## Proteome of rat kidney tubules after ex vivo perifusion (rows 1–423 of 5931)

Kidney tubules were released from thin slices of rat kidney by collagenase digestion and placed in perifusion chambers. In these chambers living tissue is continuously supplied with buffer so that its metabolism can be followed over time, and protein was extracted from the tissue at the end. Tubules, mostly proximal tubules, reabsorb and process much of what the glomeruli filter, which makes them heavily dependent on mitochondrial energy production.

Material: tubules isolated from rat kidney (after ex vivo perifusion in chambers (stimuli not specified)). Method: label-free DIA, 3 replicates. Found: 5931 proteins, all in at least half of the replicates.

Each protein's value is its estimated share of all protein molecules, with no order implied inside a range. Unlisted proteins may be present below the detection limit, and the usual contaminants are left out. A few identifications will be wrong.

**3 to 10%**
Actin, cytoplasmic 1 (Actb); Histone H4 (H4c2); Histone H3 (Hist2h3c2).

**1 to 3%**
ATP synthase F(1) complex subunit alpha, mitochondrial (Atp5f1a); ATP synthase F(1) complex catalytic subunit beta, mitochondrial (Atp5f1b); ATP synthase F(1) complex subunit delta, mitochondrial (Atp5f1d); ATP synthase F(1) complex subunit epsilon, mitochondrial (Atp5f1e); Cytochrome c oxidase subunit 6C-2 (Cox6c2); 60 kDa heat shock protein, mitochondrial (Hspd1); 10 kDa heat shock protein, mitochondrial (Hspe1); Ndufa4 protein (Ndufa4); Major urinary protein (P02761); ADP/ATP translocase 2 (Slc25a5).

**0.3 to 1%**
Kynurenine/alpha-aminoadipate aminotransferase, mitochondrial (Aadat); Chaperonin 10 (AC095947.1); Medium-chain specific acyl-CoA dehydrogenase, mitochondrial (Acadm); Acetyl-CoA acetyltransferase, mitochondrial (Acat1); Aconitate hydratase, mitochondrial (Aco2); Alanine--glyoxylate aminotransferase 2, mitochondrial (Agxt2); Adenylate kinase 4, mitochondrial (Ak4); Aldehyde dehydrogenase, mitochondrial (Aldh2); Methylmalonate-semialdehyde/malonate-semialdehyde dehydrogenase [acylating], mitochondrial (Aldh6a1); Fructose-bisphosphate aldolase B (Aldob); Aquaporin-1 (Aqp1); Argininosuccinate synthase (Ass1); Sodium/potassium-transporting ATPase subunit alpha-1 (Atp1a1); ATP synthase F(1) complex subunit gamma, mitochondrial (Atp5f1c); ATP synthase F(0) complex subunit e, mitochondrial (Atp5me); ATP synthase F(0) complex subunit f, mitochondrial (Atp5mf); ATP synthase peripheral stalk subunit b, mitochondrial (Atp5pb); ATP synthase peripheral stalk subunit d, mitochondrial (Atp5pd); ATP synthase peripheral stalk subunit F6, mitochondrial (Atp5pf).
ATP synthase peripheral stalk subunit OSCP, mitochondrial (Atp5po); Cytochrome c oxidase subunit 4 isoform 1, mitochondrial (Cox4i1); Cytochrome c oxidase subunit 5A, mitochondrial (Cox5a); Cytochrome c oxidase subunit 5B, mitochondrial (Cox5b); Alpha-enolase (Eno1); Electron transfer flavoprotein subunit beta (Etfb); Glyceraldehyde-3-phosphate dehydrogenase (Gapdh); Glycine amidinotransferase, mitochondrial (Gatm); Glutamate dehydrogenase 1, mitochondrial (Glud1); Glycine N-acyltransferase (Glyat); Ganglioside GM2 activator (Gm2a); Aspartate aminotransferase, mitochondrial (Got2); Glutathione S-transferase alpha-1 (Gsta1); Glutathione S-transferase alpha-3 (Gsta3); H1.3 linker histone, cluster member (H4f3); Hydroxyacyl-coenzyme A dehydrogenase, mitochondrial (Hadh); 2-Hydroxyacid oxidase 2 (Hao2); Isocitrate dehydrogenase [NADP], mitochondrial (Idh2); Cytochrome c oxidase subunit 6B1 (LOC120103152).
Lysozyme C-1 (Lyz1); Malate dehydrogenase, mitochondrial (Mdh2); Cytochrome c oxidase subunit 2 (Mt-co2); Prohibitin 1 (Phb1); 2-iminobutanoate/2-iminopropanoate deaminase (Rida); Large ribosomal subunit protein uL29 (Rpl35); Superoxide dismutase [Cu-Zn] (Sod1); Thiosulfate sulfurtransferase (Tst); Cytochrome b-c1 complex subunit 7 (Uqcrb); Cytochrome b-c1 complex subunit 2, mitochondrial (Uqcrc2); Cytochrome b-c1 complex subunit 8 (Uqcrq); Non-selective voltage-gated ion channel VDAC1 (Vdac1).

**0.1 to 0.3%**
3-ketoacyl-CoA thiolase, mitochondrial (Acaa2); Long-chain specific acyl-CoA dehydrogenase, mitochondrial (Acadl); Acyl-coenzyme A synthetase ACSM2, mitochondrial (Acsm2); Actin, gamma-enteric smooth muscle (Actg2); Aminoacylase-1A (Acy1a); Adenylate kinase 2, mitochondrial (Ak2); Aldo-keto reductase family 1 member A1 (Akr1a1); Delta-1-pyrroline-5-carboxylate dehydrogenase, mitochondrial (Aldh4a1); Alpha-aminoadipic semialdehyde dehydrogenase (Aldh7a1); Fructose-bisphosphate aldolase A (Aldoa); Alpha-methylacyl-CoA racemase (Amacr); Sodium/potassium-transporting ATPase subunit beta-1 (Atp1b1); ATP synthase F(0) complex subunit g, mitochondrial (Atp5mg); H(+)-transporting two-sector ATPase (Atp6v1a); V-type proton ATPase subunit E 1 (Atp6v1e1); V-type proton ATPase subunit G (Atp6v1g1); Carbonic anhydrase 2 (Ca2); Calreticulin (Calr); Catalase (Cat); Liver carboxylesterase 1F (Ces1f); Coiled-coil-helix-coiled-coil-helix domain containing 3 (Chchd3).
Choline dehydrogenase, mitochondrial (Chdh); CDGSH iron-sulfur domain-containing protein 1 (Cisd1); Catechol O-methyltransferase (Comt); Cytochrome c oxidase subunit 7A2, mitochondrial (Cox7a2); Quinone oxidoreductase (Cryz); Citrate synthase, mitochondrial (Cs); Cytochrome b5 (Cyb5a); Cytochrome c-1 (Cyc1); Cytochrome P450 4A2 (Cyp4a2); D-amino-acid oxidase (Dao); Dehydrogenase/reductase SDR family member 4 (Dhrs4); Dihydrolipoyl dehydrogenase, mitochondrial (Dld); Dihydrolipoyllysine-residue succinyltransferase component of 2-oxoglutarate dehydrogenase complex, mitochondrial (Dlst); Dipeptidyl peptidase 4 (Dpp4); Enoyl-CoA hydratase, mitochondrial (Echs1); Enoyl-CoA delta isomerase 1, mitochondrial (Eci1); Elongation factor 1-alpha 1 (Eef1a1); Electron transfer flavoprotein subunit alpha, mitochondrial (Etfa); Fructose-1,6-bisphosphatase 1 (Fbp1); Fumarate hydratase, mitochondrial (Fh); Sodium/potassium-transporting ATPase subunit gamma (Fxyd2).
Glutathione peroxidase 1 (Gpx1); Histone H1.0 (H1-0); Trifunctional enzyme subunit alpha, mitochondrial (Hadha); Trifunctional enzyme subunit beta, mitochondrial (Hadhb); 3-hydroxyisobutyrate dehydrogenase, mitochondrial (Hibadh); 4-hydroxy-2-oxoglutarate aldolase, mitochondrial (Hoga1); 3-hydroxyacyl-CoA dehydrogenase type-2 (Hsd17b10); Heat shock protein HSP 90-beta (Hsp90ab1); Endoplasmin (Hsp90b1); Endoplasmic reticulum chaperone BiP (Hspa5); Heat shock cognate 71 kDa protein (Hspa8); Stress-70 protein, mitochondrial (Hspa9); Isocitrate dehydrogenase [NAD] subunit alpha, mitochondrial (Idh3a); Isovaleryl-CoA dehydrogenase, mitochondrial (Ivd); L-lactate dehydrogenase B chain (Ldhb); Malate dehydrogenase, cytoplasmic (Mdh1); Mitochondrial pyruvate carrier 1 (Mpc1); 3-mercaptopyruvate sulfurtransferase (Mpst); Myosin light polypeptide 6 (Myl6); NADH dehydrogenase [ubiquinone] 1 alpha subcomplex subunit 12 (Ndufa12); NADH dehydrogenase [ubiquinone] 1 alpha subcomplex subunit 13 (Ndufa13).
NADH dehydrogenase [ubiquinone] 1 alpha subcomplex subunit 2 (Ndufa2); NADH dehydrogenase [ubiquinone] 1 alpha subcomplex subunit 5 (Ndufa5); NADH dehydrogenase [ubiquinone] 1 alpha subcomplex subunit 6 (Ndufa6); NADH dehydrogenase [ubiquinone] 1 beta subcomplex subunit 10 (Ndufb10); NADH dehydrogenase [ubiquinone] 1 subunit C2 (Ndufc2); NADH-ubiquinone oxidoreductase 75 kDa subunit, mitochondrial (Ndufs1); NADH dehydrogenase [ubiquinone] iron-sulfur protein 4, mitochondrial (Ndufs4); NADH dehydrogenase [ubiquinone] iron-sulfur protein 5 (Ndufs5); NADH:ubiquinone oxidoreductase subunit S6-like 1 (Ndufs6); NADH dehydrogenase [ubiquinone] iron-sulfur protein 7, mitochondrial (Ndufs7); NADH dehydrogenase [ubiquinone] flavoprotein 1, mitochondrial (Ndufv1); Na(+)/H(+) exchange regulatory cofactor NHE-RF1 (Nherf1); Omega-amidase NIT2 (Nit2); Nucleoside diphosphate kinase B (Nme2); proton-translocating NAD(P)(+) transhydrogenase (Nnt); 2-oxoglutarate dehydrogenase complex component E1 (Ogdh); Succinyl-CoA:3-ketoacid coenzyme A transferase 1, mitochondrial (Oxct1); ES1 protein homolog, mitochondrial (P56571); Pyruvate carboxylase, mitochondrial (Pc); Platelet-derived growth factor receptor beta (Pdgfrb); Pyruvate dehydrogenase E1 component subunit alpha (Pdha1l1).
Pyruvate dehydrogenase E1 component subunit beta, mitochondrial (Pdhb); Protein disulfide-isomerase A3 (Pdia3); Peroxisomal trans-2-enoyl-CoA reductase (Pecr); Prohibitin-2 (Phb2); Peptidyl-prolyl cis-trans isomerase A (Ppia); Thioredoxin-dependent peroxide reductase, mitochondrial (Prdx3); Ras-related protein Rab-11B (Rab11b); Ras-related protein Rap-1b (Rap1b); Radixin (Rdx); Myosin regulatory light chain RLC-A (Rlc-a); Large ribosomal subunit protein eL13 (Rpl13); Large ribosomal subunit protein eL18 (Rpl18); Large ribosomal subunit protein eL6 (Rpl6); Large ribosomal subunit protein uL2 (Rpl8); Small ribosomal subunit protein uS11 (Rps14); Small ribosomal subunit protein eS25 (Rps25); Ubiquitin-ribosomal protein eS31 fusion protein (Rps27a); Small ribosomal subunit protein uS4 (Rps9); Succinate dehydrogenase [ubiquinone] flavoprotein subunit, mitochondrial (Sdha); Succinate dehydrogenase [ubiquinone] iron-sulfur subunit, mitochondrial (Sdhb); Sideroflexin-1 (Sfxn1).
Mitochondrial dicarboxylate carrier (Slc25a10); Mitochondrial 2-oxoglutarate/malate carrier protein (Slc25a11); Solute carrier family 25 member 3 (Slc25a3); Superoxide dismutase [Mn], mitochondrial (Sod2); Sorbitol dehydrogenase (Sord); Succinate--CoA ligase (Sucla2); Succinate--CoA ligase (Suclg2); Transgelin-2 (Tagln2); Thymosin beta-4 (Tmsb4x); Tropomyosin alpha-4 chain (Tpm4); Transthyretin (Ttr); Tubulin alpha-1A chain (Tuba1a); Tubulin beta-2A chain (Tubb2a); Elongation factor Tu, mitochondrial (Tufm); Cytochrome b-c1 complex subunit 1, mitochondrial (Uqcrc1); Cytochrome b-c1 complex subunit Rieske, mitochondrial (Uqcrfs1); Non-selective voltage-gated ion channel VDAC2 (Vdac2).

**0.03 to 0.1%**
Alpha-aminoadipic semialdehyde synthase, mitochondrial (Aass); 4-aminobutyrate aminotransferase, mitochondrial (Abat); Putative protein-lysine deacylase ABHD14B (Abhd14b); Short-chain specific acyl-CoA dehydrogenase, mitochondrial (Acads); Short/branched chain specific acyl-CoA dehydrogenase, mitochondrial (Acadsb); Very long-chain specific acyl-CoA dehydrogenase, mitochondrial (Acadvl); Acyl-coenzyme A thioesterase 2, mitochondrial (Acot2); Medium-chain acyl-CoA ligase ACSF2, mitochondrial (Acsf2); Acetyl-coenzyme A synthetase (Acss1); Acyl-CoA synthetase short-chain family member 3, mitochondrial (Acss3); Alpha-actinin-1 (Actn1); Alpha-actinin-4 (Actn4); Guanidino acid hydrolase, mitochondrial (Agmat).
Adenosylhomocysteinase (Ahcy); Apoptosis-inducing factor 1, mitochondrial (Aifm1); GTP:AMP phosphotransferase AK3, mitochondrial (Ak3); Aldo-keto reductase family 1, member B8 (Akr1b10); Aflatoxin B1 aldehyde reductase member 2 (Akr7a2); Aldo-keto reductase family 7 member A3 (Akr7a3); Aldehyde dehydrogenase 1A1 (Aldh1a1); Aldehyde dehydrogenase 8 family, member A1 (Aldh8a1); 4-trimethylaminobutyraldehyde dehydrogenase (Aldh9a1); Aminomethyltransferase (Amt); Aminopeptidase N (Anpep); Annexin A1 (Anxa1); Annexin A2 (Anxa2).
Adipocyte plasma membrane-associated protein (Apmap); ADP-ribosylation factor 4 (Arf4); Rho GDP-dissociation inhibitor 1 (Arhgdia); Actin-related protein 2/3 complex subunit 2 (Arpc2); Actin-related protein 2/3 complex subunit 3 (Arpc3); Argininosuccinate lyase (Asl); V-type proton ATPase subunit a (Atp6v0a4); Vacuolar proton pump subunit B (Atp6v1b1); V-type proton ATPase subunit B, brain isoform (Atp6v1b2); V-type proton ATPase subunit D (Atp6v1d); V-type proton ATPase subunit H (Atp6v1h); Methylglutaconyl-CoA hydratase, mitochondrial (Auh); B-cell receptor-associated protein (Bcap31).
2-oxoisovalerate dehydrogenase subunit alpha, mitochondrial (Bckdha); Biphenyl hydrolase like (Bphl); Basigin (Bsg); Calbindin (Calb1); Calnexin (Canx); CDGSH iron sulfur domain 3 (Cisd3); Chloride intracellular channel protein 1 (Clic1); Chloride intracellular channel protein 4 (Clic4); Clathrin light chain A (Clta); Clathrin light chain B (Cltb); Clathrin heavy chain 1 (Cltc); Collectrin (Cltrn); Cytosolic non-specific dipeptidase (Cndp2).
Cytochrome c oxidase assembly factor 3 (Coa3); Coactosin-like protein (Cotl1); Cytochrome c oxidase subunit 6A1, mitochondrial (Cox6a1); Cytochrome c oxidase subunit 7A2 like (Cox7a2l); Carboxypeptidase Q (Cpq); Carnitine O-palmitoyltransferase 1, liver isoform (Cpt1a); Cyclic AMP-responsive element-binding protein 1 (Creb1); Cytochrome b5 type B (Cyb5b); NADH-cytochrome b5 reductase 3 (Cyb5r3); Cytochrome P450 2C23 (Cyp2c23); Acyl-CoA-binding protein (Dbi); Dihydrolipoamide acetyltransferase component of pyruvate dehydrogenase complex (Dbt); N(G),N(G)-dimethylarginine dimethylaminohydrolase 1 (Ddah1).
2,4-dienoyl-CoA reductase [(3E)-enoyl-CoA-producing], mitochondrial (Decr1); 2-oxoadipate dehydrogenase complex component E1 (Dhtkd1); Dihydrolipoyllysine-residue acetyltransferase component of pyruvate dehydrogenase complex, mitochondrial (Dlat); Enoyl CoA hydratase domain containing 2 (Echdc2); Enoyl-CoA delta isomerase 2 (Eci2); Elongation factor 2 (Eef2); EH domain-containing protein 3 (Ehd3); Eukaryotic translation initiation factor 5A-1 (Eif5a); Epoxide hydrolase 1 (Ephx1); Electron transfer flavoprotein-ubiquinone oxidoreductase, mitochondrial (Etfdh); ETHE1, persulfide dioxygenase (Ethe1); Ezrin (Ezr); Fatty acid-binding protein, heart (Fabp3).
Fumarylacetoacetase (Fah); Oxaloacetate tautomerase FAHD1, mitochondrial (Fahd1); Oxaloacetate tautomerase Fahd2a, mitochondrial (Fahd2a); Peptidyl-prolyl cis-trans isomerase FKBP1A (Fkbp1a); Flavin-containing monooxygenase 1 (Fmo1); Glutaryl-CoA dehydrogenase, mitochondrial (Gcdh); Rab GDP dissociation inhibitor beta (Gdi2); Glutathione hydrolase 1 proenzyme (Ggt1); Guanine nucleotide-binding protein G(I)/G(S)/G(T) subunit beta-2 (Gnb2); Guanine nucleotide-binding protein subunit gamma (Gng12); Glutathione peroxidase 3 (Gpx3); Glyoxylate and hydroxypyruvate reductase (Grhpr); GrpE protein homolog 1, mitochondrial (Grpel1).
Glutathione S-transferase alpha-4 (Gsta4); Glutathione S-transferase P (Gstp1); glutathione transferase (Gstt3); Maleylacetoacetate isomerase (Gstz1); Histone H1.5 (H1-5); Histone H2A.Z (H2az1); Adenosine 5'-monophosphoramidase HINT1 (Hint1); Histidine triad nucleotide binding protein 2 (Hint2); Hydroxymethylglutaryl-CoA lyase, mitochondrial (Hmgcl); Heterogeneous nuclear ribonucleoproteins A2/B1 (Hnrnpa2b1); 4-hydroxyphenylpyruvate dioxygenase (Hpd); Peroxisomal multifunctional enzyme type 2 (Hsd17b4); Isoamyl acetate-hydrolyzing esterase 1 homolog (Iah1).
Isocitrate dehydrogenase [NADP] cytoplasmic (Idh1); Isocitrate dehydrogenase [NAD] subunit beta, mitochondrial (Idh3B); Isocitrate dehydrogenase [NAD] subunit gamma 1, mitochondrial (Idh3g); MICOS complex subunit Mic60 (Immt); Mitochondrial ribosomal protein S36 (Kgd4); Kynurenine--oxoglutarate transaminase 1 (Kyat1); LIM and SH3 domain protein 1 (Lasp1); L-lactate dehydrogenase A chain (Ldha); D-lactate dehydrogenase (cytochrome) (Ldhd); Prelamin-A/C (Lmna); Low-density lipoprotein receptor-related protein 2 (Lrp2); Alpha-2-macroglobulin receptor-associated protein (Lrpap1); Acyl-protein thioesterase 1 (Lypla1).
Methylcrotonoyl-CoA carboxylase subunit alpha, mitochondrial (Mccc1); Methylcrotonoyl-CoA carboxylase beta chain, mitochondrial (Mccc2); Monoglyceride lipase (Mgll); Mitochondrial pyruvate carrier 2 (Mpc2); Mitochondrial amidoxime reducing component 2 (Mtarc2); C-1-tetrahydrofolate synthase, cytoplasmic (Mthfd1); Metaxin 2 (Mtx2); Myosin-9 (Myh9); Napsin A aspartic peptidase (Napsa); N-acetyltransferase 8B (Nat8b); Protein NDRG1 (Ndrg1); NADH dehydrogenase [ubiquinone] 1 alpha subcomplex subunit 10, mitochondrial (Ndufa10); NADH dehydrogenase [ubiquinone] 1 alpha subcomplex subunit 8 (Ndufa8).
NADH dehydrogenase [ubiquinone] 1 alpha subcomplex subunit 9, mitochondrial (Ndufa9); NADH dehydrogenase [ubiquinone] 1 beta subcomplex subunit 11, mitochondrial (Ndufb11); NADH dehydrogenase [ubiquinone] 1 beta subcomplex subunit 3 (Ndufb3); NADH dehydrogenase [ubiquinone] 1 beta subcomplex subunit 4 (Ndufb4l4); NADH dehydrogenase [ubiquinone] 1 beta subcomplex subunit 5, mitochondrial (Ndufb5); NADH dehydrogenase [ubiquinone] 1 beta subcomplex subunit 8, mitochondrial (Ndufb8); NADH dehydrogenase [ubiquinone] iron-sulfur protein 2, mitochondrial (Ndufs2); NADH dehydrogenase [ubiquinone] iron-sulfur protein 3, mitochondrial (Ndufs3); NADH dehydrogenase [ubiquinone] iron-sulfur protein 8, mitochondrial (Ndufs8); NADH dehydrogenase [ubiquinone] flavoprotein 2, mitochondrial (Ndufv2); Nucleoside diphosphate kinase (Nme3); NPC intracellular cholesterol transporter 2 (Npc2); Nucleophosmin (Npm1).
Ornithine aminotransferase, mitochondrial (Oat); Hemoglobin subunit beta-2 (P11517); Protein disulfide-isomerase (P4hb); Phenylalanine-4-hydroxylase (Pah); Parkinson disease protein 7 homolog (Park7); Propionyl-CoA carboxylase alpha chain, mitochondrial (Pcca); Protein disulfide-isomerase A6 (Pdia6); Na(+)/H(+) exchange regulatory cofactor NHE-RF3 (Pdzk1); PDZK1-interacting protein 1 (Pdzk1ip1); Phosphatidylethanolamine-binding protein 1 (Pebp1); Profilin-1 (Pfn1); Phosphoglycerate mutase 1 (Pgam1); Phosphoglycerate kinase 1 (Pgk1).
Phosphoacetylglucosamine mutase (Pgm3); Membrane-associated progesterone receptor component 1 (Pgrmc1); Mitochondrial-processing peptidase subunit beta (Pmpcb); inorganic diphosphatase (Ppa2); Peptidyl-prolyl cis-trans isomerase B (Ppib); Peroxiredoxin-2 (Prdx2); Peroxiredoxin-5, mitochondrial (Prdx5); Peroxiredoxin-6 (Prdx6); Glucosidase 2 subunit beta (Prkcsh); N-acetyltaurine hydrolase (Pter); Prothymosin alpha (Ptma); Parathymosin (Ptms); Pyridine nucleotide-disulfide oxidoreductase domain-containing protein 2 (Pyroxd2).
Ester hydrolase C11orf54 homolog (Q5U2Q3); Dihydropteridine reductase (Qdpr); Ras-related protein Rab-1A (Rab1A); Ras-related protein Rab-5A (Rab5a); Ras-related protein Rab-7a (Rab7a); Transforming protein RhoA (Rhoa); Large ribosomal subunit protein uL16 (Rpl10); Large ribosomal subunit protein uL1 (Rpl10a); Large ribosomal subunit protein eL14 (Rpl14); Large ribosomal subunit protein eL15 (Rpl15); Large ribosomal subunit protein uL22 (Rpl17); Large ribosomal subunit protein eL19 (Rpl19); Large ribosomal subunit protein eL22 (Rpl22).
Large ribosomal subunit protein uL24 (Rpl26); Large ribosomal subunit protein eL27 (Rpl27); Large ribosomal subunit protein eL28 (Rpl28); Large ribosomal subunit protein uL3 (Rpl3); Large ribosomal subunit protein eL34 (Rpl34); Large ribosomal subunit protein eL33 (Rpl35a); Large ribosomal subunit protein eL36 (Rpl36); Large ribosomal subunit protein uL30 (Rpl7); Large ribosomal subunit protein eL8 (Rpl7a); Small ribosomal subunit protein uS15 (Rps13); Small ribosomal subunit protein uS8 (Rps15a); Small ribosomal subunit protein uS9 (Rps16); Small ribosomal subunit protein eS19 (Rps19).
Small ribosomal subunit protein uS3 (Rps3); Small ribosomal subunit protein eS1 (Rps3a); Small ribosomal subunit protein eS4 (Rps4x); Small ribosomal subunit protein eS6 (Rps6); Small ribosomal subunit protein eS8 (Rps8); Protein S100-A6 (S100a6); Serine hydroxymethyltransferase (Shmt2); Electrogenic aspartate/glutamate antiporter SLC25A13, mitochondrial (Slc25a13); Mitochondrial carnitine/acylcarnitine carrier protein (Slc25a20); ADP/ATP translocase 1 (Slc25a4); Long-chain fatty acid transport protein 2 (Slc27a2); Amino acid transporter heavy chain SLC3A1 (Slc3a1); Amino acid transporter heavy chain SLC3A2 (Slc3a2).
Electrogenic sodium bicarbonate cotransporter 1 (Slc4a4); Sodium/glucose cotransporter 2 (Slc5a2); Spectrin alpha chain, non-erythrocytic 1 (Sptan1); Spectrin beta chain (Sptbn1); Sorcin (Sri); Single-stranded DNA-binding protein, mitochondrial (Ssbp1); Succinate--CoA ligase [ADP/GDP-forming] subunit alpha, mitochondrial (Suclg1); Sulfotransferase 1C2 (Sult1c2); Sulfite oxidase, mitochondrial (Suox); Transaldolase (Taldo1); Mitochondrial import inner membrane translocase subunit Tim13 (Timm13); Mitochondrial import inner membrane translocase subunit Tim9 (Timm9); Transketolase (Tkt).
Transmembrane emp24 domain-containing protein 10 (Tmed10); Trimethyllysine dioxygenase, mitochondrial (Tmlhe); Thiol S-methyltransferase TMT1B (Tmt1b); Triosephosphate isomerase (Tpi1); Tropomyosin alpha-3 chain (Tpm3); Tubulin beta-4B chain (Tubb4b); Thioredoxin (Txn); Complex III subunit 9 (Uqcr10); Cytochrome b-c1 complex subunit 6, mitochondrial (Uqcrh); Non-selective voltage-gated ion channel VDAC3 (Vdac3); Villin-1 (Vil1); Vimentin (Vim); Xaa-Pro aminopeptidase 2 (Xpnpep2).
14-3-3 protein epsilon (Ywhae); 14-3-3 protein gamma (Ywhag); 14-3-3 protein theta (Ywhaq); 14-3-3 protein zeta/delta (Ywhaz).

Respiratory chain and ATP synthase subunits dominate, in keeping with the high oxidative capacity of proximal tubule cells. Proximal tubule enzymes such as aldolase B, Gatm, Hao2 and argininosuccinate synthase are also among the most abundant proteins. Major urinary protein and lysozyme are small plasma-derived proteins that the tubule takes up from the filtrate.